**Mus musculus Tefm – Transcription elongation factor, mitochondrial**

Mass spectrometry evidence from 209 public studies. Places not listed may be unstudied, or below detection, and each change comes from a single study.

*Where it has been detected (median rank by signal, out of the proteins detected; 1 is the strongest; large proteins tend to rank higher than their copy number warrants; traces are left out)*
- cardiomyocytes | rank 1100 of 5500 (3 studies, 890 to 1200)
- diaphragm | rank 1600 of 6100 (1 study)
- quadriceps muscle | rank 1700 of 4700 (2 studies, 1100 to 2300)
- B16-F10 cells | rank 2200 of 7400 (1 study)
- gastruloids | rank 1900 of 5000 (1 study)
- N9 microglia | rank 2200 of 6300 (1 study)
- C2C12 myotubes | rank 2000 of 5300 (2 studies)
- hepatocytes | rank 2300 of 6600 (3 studies, 1200 to 2600)
- heart left ventricle | rank 1900 of 4600 (4 studies, 1100 to 3100)
- skeletal muscle fibers | rank 1200 of 1800 (1 study)
- primary neurons | rank 2800 of 9200 (1 study)
- NSC-34 cells | rank 2300 of 6300 (1 study)
- Y1 cells | rank 1700 of 3400 (1 study)
- mini-oocytes | rank 2300 of 6000 (1 study)
- heart | rank 1900 of 4300 (22 studies, middle half 1800 to 2500)
- soleus muscle | rank 2200 of 4900 (4 studies, 1300 to 2500)
- C2C12 cells | rank 2700 of 7200 (1 study)
- right ventricle | rank 2200 of 4900 (3 studies, 1900 to 2300)
- left ventricle | rank 2200 of 4900 (4 studies, 2000 to 2600)
- CGR8 cells | rank 2500 of 6000 (1 study)
- gastrocnemius muscle | rank 2200 of 4700 (2 studies, 2000 to 2400)
- cortical astrocytes | rank 2600 of 6500 (1 study)
- tibialis anterior muscle | rank 1800 of 3000 (1 study)
- MIN6 cells | rank 3000 of 8300 (1 study)
- skeletal muscle | rank 2000 of 3500 (4 studies, 1300 to 3200)
- left atrium | rank 2500 of 5300 (2 studies, 2300 to 2600)
- muscle | rank 2100 of 3500 (2 studies, 1900 to 2300)
- brown adipose tissue | rank 2800 of 6000 (5 studies, 1500 to 3000)
- Neuro-2a cells | rank 3200 of 7200 (2 studies, 3000 to 3400)
- right atrium | rank 2800 of 5500 (2 studies, 2600 to 2900)
- kidney tubules | rank 2900 of 6100 (2 studies, 2900 to 3000)
- KP-1 cells | rank 2300 of 3600 (1 study)
- gastric epithelial cells | rank 2500 of 4400 (1 study)
- fibroblasts | rank 3400 of 7900 (1 study)
- liver | rank 2900 of 5700 (41 studies, middle half 2200 to 3300)
- induced regulatory T cells | rank 2400 of 3800 (1 study)
- BV-2 cells | rank 3400 of 7100 (2 studies, 3100 to 3600)
- hepatoma cells | rank 3800 of 8600 (1 study)
- embryonic stem cells | rank 2900 of 5100 (18 studies, middle half 2800 to 3200)
- LM3 cells | rank 3100 of 5800 (1 study)
- kidney | rank 3100 of 5700 (13 studies, middle half 3000 to 3900)
- hematopoietic progenitor cells | rank 3400 of 6600 (1 study)
- full-grown oocytes | rank 2800 of 4200 (1 study)
- adipose tissue | rank 3500 of 6500 (1 study)
- lung fibroblasts | rank 3600 of 7100 (1 study)
- B cells | rank 3800 of 7500 (1 study)
- immortalized bone marrow-derived macrophages | rank 3500 of 6300 (1 study)
- colon epithelium (Mus musculus with Citrobacter rodentium) | rank 3500 of 6300 (1 study)
- Th17 cells | rank 3500 of 6000 (1 study)
- CD8+ T cells | rank 3900 of 7700 (4 studies, 2700 to 4400)
- primary myoblasts | rank 3300 of 5000 (2 studies, 2600 to 3900)
- splenic red pulp macrophages | rank 3800 of 6400 (1 study)
- cancer-associated fibroblasts | rank 3500 of 5500 (1 study)
- bone marrow-derived macrophages | rank 4200 of 7800 (1 study)
- IMG microglial cells | rank 4200 of 7700 (2 studies, 3900 to 4500)
- pancreatic islets | rank 4500 of 8500 (2 studies, 3900 to 5100)
- Hepa 1-6 cells | rank 3800 of 6100 (2 studies, 2900 to 4700)
- intestinal epithelial cells | rank 4200 of 7300 (1 study)
- pluripotent stem cells | rank 4100 of 7000 (1 study)
- spermatogonia | rank 4300 of 7300 (1 study)
- embryonic fibroblasts | rank 4200 of 6900 (8 studies, middle half 3700 to 4400)
- NIH-3T3 cells | rank 4200 of 6800 (2 studies, 3800 to 4600)
- colon epithelial cells | rank 4400 of 7300 (2 studies, 4000 to 4800)
- round spermatids | rank 4300 of 7000 (1 study)
- gonadal white adipocytes | rank 4500 of 7600 (1 study)
- CD4+ T cells | rank 4500 of 7100 (1 study)
- brain endothelial cells | rank 4600 of 7200 (1 study)
- Th2 cells | rank 4600 of 7200 (2 studies, 4200 to 5000)
- hippocampal neurons | rank 4900 of 8000 (1 study)
- spinal cord stem cell cultures | rank 4900 of 7700 (1 study)
- subcutaneous adipose tissue | rank 5200 of 8700 (1 study)
- activated B cells | rank 4900 of 7800 (2 studies, 4800 to 5000)
- anterior presomitic mesoderm | rank 4900 of 7500 (1 study)
- muscle stem cells | rank 4600 of 6900 (1 study)
- ML-1 cells | rank 4800 of 7100 (1 study)
- embryo head | rank 4900 of 7400 (1 study)
- colon | rank 5600 of 9400 (2 studies, 4900 to 6200)
- spermatocytes | rank 4800 of 7000 (1 study)
- visceral adipose tissue | rank 5400 of 8700 (1 study)
- cerebral cortex | rank 5300 of 8600 (1 study)
- somites | rank 5100 of 7500 (1 study)
- stomach | rank 5100 of 7700 (1 study)
- microglia | rank 5100 of 7400 (1 study)
- posterior presomitic mesoderm | rank 5100 of 7400 (1 study)
- testis | rank 5800 of 8600 (1 study)
- spinal cord macrophages | rank 5800 of 8400 (1 study)
- spleen | rank 6100 of 8800 (2 studies, 5900 to 6200)

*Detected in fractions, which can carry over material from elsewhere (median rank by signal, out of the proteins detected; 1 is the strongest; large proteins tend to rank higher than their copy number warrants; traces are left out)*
- heart left ventricle, soluble fraction | rank 880 of 3800 (1 study)
- heart, mitochondria | rank 800 of 3000 (1 study)
- embryonic stem cells, mitotic chromosomes | rank 860 of 3100 (1 study)
- embryonic stem cells, nucleus | rank 1300 of 6700 (1 study)
- C2C12 cells, nucleus | rank 1700 of 5800 (1 study)

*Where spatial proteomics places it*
- mitochondrion | E14TG2a cells

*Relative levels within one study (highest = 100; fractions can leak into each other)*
- BV-2 cells 100, cultured microglia 14, microglia 10
- fractions of neural stem cells: nucleus 100, whole 44, cytosol 26
- fractions of 4T1 cells: motile vesicles 100, blebbisomes 55, 2800 g pellet 20, large extracellular vesicles 6, down to small extracellular vesicles 3

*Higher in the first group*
- LPS and IL-4 (24 h) vs naive, in CD19+ B cells sorted from lymph nodes of adult C57BL/6 mice: 1.7-fold (n=3)
- TLR9 ligand added vs none, in wild-type B cells stimulated with anti-IgM and anti-CD40, in splenic CD23+ B cells from mice, purified and stimulated in vitro: 1.3-fold (n=4)
- TLR9 ligand added vs none, in Rock1 knockout B cells stimulated with anti-IgM and anti-CD40, in splenic CD23+ B cells from mice, purified and stimulated in vitro: 1.3-fold (n=4)
- anti-CD40 (40 h) vs naive, in B cells purified from lymph nodes of adult C57BL/6 mice: 1.9-fold (n=3)
- anti-CD40 + IL-4 (40 h) vs naive, in B cells purified from lymph nodes of adult C57BL/6 mice: 1.5-fold (n=3)
- anti-IgM (40 h) vs naive, in B cells purified from lymph nodes of adult C57BL/6 mice: 2.1-fold (n=3)
- anti-IgM + anti-CD40 (40 h) vs naive, in B cells purified from lymph nodes of adult C57BL/6 mice: 2.9-fold (n=3); this study has 2 more such comparisons
- CD3/CD28 activation for 24 h vs non-stimulated, empty vector, in primary CD4+ T cells from mice transduced with an empty vector: 1.6-fold (n=4)
- CD3/CD28 activation for 48 h vs non-stimulated, empty vector, in primary CD4+ T cells from mice transduced with an empty vector: 2.1-fold (n=4)
- CD3/CD28 stimulation for 48 h vs not stimulated, Foxk1 knockout, in CD8+ T cells from wild-type mice: 1.5-fold (n=4)
- CYLD-deficient vs wild-type, day 3 of reprogramming, in mouse embryonic fibroblasts and early iPSC colonies during reprogramming with Yamanaka factors: 1.7-fold (n=3)
- CYLD-deficient vs wild-type, day 4 of reprogramming, in mouse embryonic fibroblasts and early iPSC colonies during reprogramming with Yamanaka factors: 1.7-fold (n=3)
- COX10 knockout vs wild type, in gastrocnemius muscle of adult male mice: 2.6-fold (n=3)
- intermittent time-restricted feeding vs ad libitum feeding, in wild type, in mitochondria isolated from hearts of mice: 20-fold (n=4)
- 4 weeks vs 1 week of age, in kidney of C57BL/6J mice: 1.9-fold (n=10)
- NPLC0393 vs no NPLC0393, both with CCl4, in liver of male C57BL/6 mice: 1.4-fold (n=3)
- liver-specific Lonp1 knockout vs wild type, in liver of mice: 2.2-fold (n=3)
- Ndufs4 knockout vs non-targeting control, in allograft tumors of mouse melanoma cells grown in C57BL/6 mice: 1.3-fold (n=4)
- 4F mini-oocytes (day 21) vs in vivo fully grown oocytes, in oocyte-like cells (mini-oocytes) induced in culture from mouse embryonic stem cells vs fully grown oocytes collected from ovaries of mice: 2.2-fold (n=3)
- 8F mini-oocytes (day 21) vs in vivo fully grown oocytes, in oocyte-like cells (mini-oocytes) induced in culture from mouse embryonic stem cells vs fully grown oocytes collected from ovaries of mice: 1.7-fold (n=3)
- zygotene vs leptotene spermatocytes, in sorted male germ cells from mouse testis: 1.8-fold (n=3)
- cold (5 °C) vs thermoneutral (30 °C), 3 weeks, in subcutaneous white adipose tissue of male C57BL/6J mice: 2.6-fold (n=5)

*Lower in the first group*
- germline Ucp1 knockout vs wild type, in brown adipose tissue of adult mice: 1.3-fold (n=8)
- Usp30 knockout vs wild type, IL-2 maintained, in in vitro activated cytotoxic T lymphocytes from mouse, maintained in IL-2: 3.3-fold (n=4)
- Usp30 knockout vs wild type, both restimulated with anti-CD3 for 4.5 h, in in vitro activated cytotoxic T lymphocytes from mouse, maintained in IL-2: 4-fold (n=4)
- Usp30 knockout vs wild type, both restimulated with anti-CD3 for 4.5 h plus cycloheximide, in in vitro activated cytotoxic T lymphocytes from mouse, maintained in IL-2: 4.2-fold (n=4)
- serum/LIF steady state vs 2iL ground state, in mouse E14Tg2a embryonic stem cells: 1.7-fold (n=3)
- 72 h vs 0 h, in mouse embryonic stem cell-derived gastruloids: 1.6-fold (n=3)
- 96 h vs 0 h, in mouse embryonic stem cell-derived gastruloids: 2.1-fold (n=3)
- 120 h vs 0 h, in mouse embryonic stem cell-derived gastruloids: 2.5-fold (n=3)
- Ssbp1 knockout vs control, in ultrapure mitochondria isolated from hearts of 17-week-old mice: 1.4-fold (n=5)
- Tfam knockout vs control, in Percoll-purified mitochondria from hearts of mice: 5-fold (n=2)
- Twnk knockout vs control, in Percoll-purified mitochondria from hearts of mice: quantified only in Twnk control (n=3)
- IMT vs vehicle, both on a chow diet, in ultrapure mitochondria isolated from liver of adult male C57BL/6N mice on a chow diet: 2.2-fold (n=3)
- hepatocyte Tsc1 knockout with RagA GTP vs wild type, in livers of adult female mice after 24 h fasting: 1.5-fold (n=4)
- obese-mouse adipocyte EVs (ultracentrifugation) vs vehicle, in SILAC heavy-labelled mouse MIN6 insulinoma cells: 2.5-fold (n=4)
- postnatal day 5 vs day 2, in oocytes isolated from mouse ovaries: 1.7-fold (n=6)
- postnatal day 15 vs day 10, in oocytes isolated from mouse ovaries: 2.2-fold (n=6)
- Pkp2 conditional knockout vs control, in right ventricle of mice: 1.5-fold (n=5)
- round spermatids vs late diplotene spermatocytes, in sorted male germ cells from mouse testis: 1.7-fold (n=3)

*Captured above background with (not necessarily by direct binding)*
- poly-dG pull-down vs poly-dA pull-down, in biotin-poly-dG (15-mer) pull-downs from brain lysate of 16-week-old C57BL/6J mice vs biotin-poly-dA (15-mer) pull-downs from brain lysate of 16-week-old C57BL/6J mice: 12-fold (n=2)
- GST-Zfp697 pull-down vs GST alone, in GST pull-downs from nuclear extracts of livers of adult male C57BL/6N mice: quantified only in GST-Zfp697 (n=3)
- Biotin-pd7SK pull-down vs scrambled Biotin-scr control, in streptavidin pull-downs with biotinylated RNA oligonucleotides from lysate of mouse NSC-34 cells: 3.1-fold (n=3)
- double-stranded ISD vs single-stranded ISD DNA, in nucleic acid affinity pull-downs from lysates of mouse RAW 264.7 macrophages: 2.6-fold (n=4)

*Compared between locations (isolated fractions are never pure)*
- MoVes vs small EVs, in extracellular vesicles from mouse 4T1 breast cancer cells: 44-fold higher (n=3)
- MoVes vs large EVs, in extracellular vesicles from mouse 4T1 breast cancer cells: 13-fold higher (n=3)
- BFP-positive vs reporter-negative cells, in FACS-sorted cells from mouse embryonic stem cell-derived gastruloids: 2.4-fold higher (n=3)
- kidney vs brain, in Mus musculus: 1.5-fold lower (n=2)
- liver vs brain, in Mus musculus: 1.4-fold lower (n=2)
- lung vs kidney, in Mus musculus: quantified only in kidney (n=3)
- nucleus vs whole cell input, in mouse neural stem cells: 2.2-fold higher (n=4)
- nucleus vs cytosol, in mouse neural stem cells: 3.3-fold higher (n=4)
- right atrium vs right ventricle, in heart tissue of mice: 2.3-fold lower (n=3)